Title: Protein changes in castration-resistant VCaP-CR versus hormone-naive VCaP prostate orthografts in nude mice

VCaP is an androgen-responsive human prostate cancer line from a bone metastasis; VCaP-CR is a castration-resistant derivative selected to grow under androgen deprivation. Both were grown as orthotopic tumours in the prostate of male nude mice and their human tumour proteins were compared. Castration-resistant prostate cancers often keep androgen receptor signalling active, for example by raising receptor levels.

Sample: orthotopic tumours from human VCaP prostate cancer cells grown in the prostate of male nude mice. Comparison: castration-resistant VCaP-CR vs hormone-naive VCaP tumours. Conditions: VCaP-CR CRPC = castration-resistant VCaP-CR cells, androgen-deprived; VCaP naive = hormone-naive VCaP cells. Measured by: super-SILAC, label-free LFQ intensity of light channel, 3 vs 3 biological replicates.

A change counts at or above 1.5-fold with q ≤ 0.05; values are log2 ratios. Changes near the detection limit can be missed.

Of 2874 proteins compared, 21 were higher and 52 lower in “VCaP-CR CRPC” than in “VCaP naive”.

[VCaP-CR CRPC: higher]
gene_name,protein,log2_ratio,q
AKAP12,A-kinase anchor protein 12,+4.5,0.003
AR,Androgen receptor,+4.0,0.003
PDZRN3,E3 ubiquitin-protein ligase PDZRN3,+2.1,0.02
NBN,Nibrin,+2.1,0.04
PCNP,PEST proteolytic signal-containing nuclear protein,+1.9,0.02
SDC1,Syndecan-1,+1.9,0.003
PTGR1,Prostaglandin reductase 1,+1.8,0.01
ABHD14B,Putative protein-lysine deacylase ABHD14B,+1.7,0.007
LGALS8,Galectin-8,+1.6,0.04
GAA,Lysosomal alpha-glucosidase,+1.5,0.03
MID1,E3 ubiquitin-protein ligase Midline-1,+1.5,0.04
CDK4,Cyclin-dependent kinase 4,+1.4,0.02
LCP1,Plastin-2,+1.4,0.01
KIAA1217,Sickle tail protein homolog,+1.3,0.04
SCIN,Scinderin,+1.3,0.04
ACSL1,Long-chain-fatty-acid--CoA ligase 1,+1.3,0.006
SCLY,Selenocysteine lyase,+1.2,0.04
ALDH2,"Aldehyde dehydrogenase, mitochondrial",+1.2,0.04
BLMH,Bleomycin hydrolase,+1.0,0.03
CMBL,Carboxymethylenebutenolidase homolog,+1.0,0.03
UGDH,UDP-glucose 6-dehydrogenase,+0.9,0.03

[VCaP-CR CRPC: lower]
gene,protein_name,log2_ratio,q
DPP4,Dipeptidyl peptidase 4,-7.7,0.0004
ALDH1A1,Aldehyde dehydrogenase 1A1,-3.0,0.0001
ENDOD1,Endonuclease domain-containing 1 protein,-3.0,0.0008
MBOAT2,Membrane-bound glycerophospholipid O-acyltransferase 2,-2.9,0.003
UGT2B17/UGT2B15,UDP-glucuronosyltransferase 2B17,-2.7,0.03
STC2,Stanniocalcin-2,-2.6,0.03
HMGCS2,"Hydroxymethylglutaryl-CoA synthase, mitochondrial",-2.6,0.002
UAP1,UDP-N-acetylhexosamine pyrophosphorylase,-2.4,0.0008
HSPG2,Basement membrane-specific heparan sulfate proteoglycan core protein,-2.4,0.03
EBP,"3-beta-hydroxysteroid-Delta(8),Delta(7)-isomerase",-2.3,0.003
ABCC4,ATP-binding cassette sub-family C member 4,-2.3,0.003
FADS2,Acyl-CoA 6-desaturase,-2.2,0.03
DBI,Acyl-CoA-binding protein,-2.0,0.04
GALNT7,N-acetylgalactosaminyltransferase 7,-2.0,0.003
HSD17B11,Estradiol 17-beta-dehydrogenase 11,-1.9,0.003
MCM2,DNA replication licensing factor MCM2,-1.8,0.009
PLOD1,"Procollagen-lysine,2-oxoglutarate 5-dioxygenase 1",-1.6,0.04
UBE2T,Ubiquitin-conjugating enzyme E2 T,-1.6,0.03
IQGAP2,Ras GTPase-activating-like protein IQGAP2,-1.6,0.02
ASRGL1,Isoaspartyl peptidase/L-asparaginase,-1.6,0.03
DEGS1,Sphingolipid delta(4)-desaturase DES1,-1.5,0.05
ANXA5,Annexin A5,-1.4,0.009
COLGALT1,Procollagen galactosyltransferase 1,-1.4,0.02
BRI3BP,BRI3-binding protein,-1.4,0.03
MCM6,DNA replication licensing factor MCM6,-1.4,0.02
NDUFA6,NADH dehydrogenase [ubiquinone] 1 alpha subcomplex subunit 6,-1.4,0.04
RRM1,Ribonucleoside-diphosphate reductase large subunit,-1.4,0.05
CXADR,Coxsackievirus and adenovirus receptor,-1.3,0.01
TCAF2,TRPM8 channel-associated factor 2,-1.3,0.04
PLOD3,Multifunctional procollagen lysine hydroxylase and glycosyltransferase LH3,-1.3,0.03
PRC1,Protein regulator of cytokinesis 1,-1.3,0.04
MCM3,DNA replication licensing factor MCM3,-1.3,0.008
MCM5,DNA replication licensing factor MCM5,-1.3,0.009
TCEA3,Transcription elongation factor A protein 3,-1.2,0.04
KNTC1,Kinetochore-associated protein 1,-1.2,0.03
TMEM97,Sigma intracellular receptor 2,-1.2,0.03
EGFR,Epidermal growth factor receptor,-1.1,0.04
EPPK1,Epiplakin,-1.1,0.03
EPHX1,Epoxide hydrolase 1,-1.1,0.02
TOP2A,DNA topoisomerase 2-alpha,-1.1,0.03
PDIA3,Protein disulfide-isomerase A3,-1.1,0.01
RACGAP1,Rac GTPase-activating protein 1,-1.1,0.04
NCAPG,Condensin complex subunit 3,-1.1,0.04
HSP90B1,Endoplasmin,-1.1,0.02
NT5DC1,5'-nucleotidase domain-containing protein 1,-1.0,0.03
PDIA4,Protein disulfide-isomerase A4,-1.0,0.03
CYP51A1,Lanosterol 14-alpha demethylase,-1.0,0.04
CALR,Calreticulin,-1.0,0.04
SLC12A2,Solute carrier family 12 member 2,-1.0,0.04
P4HB,Protein disulfide-isomerase,-0.9,0.03
ESYT1,Extended synaptotagmin-1,-0.9,0.04
FDPS,Farnesyl pyrophosphate synthase,-0.9,0.04

The androgen receptor itself is markedly higher in the resistant tumours, a common route to castration resistance, along with AKAP12. Dipeptidyl peptidase 4 drops to near the detection limit, and HMGCS2, UAP1 and IQGAP2 are also lower. Several DNA replication proteins (MCM2, MCM6, RRM1) and sterol-synthesis enzymes (EBP, CYP51A1) are lower as well.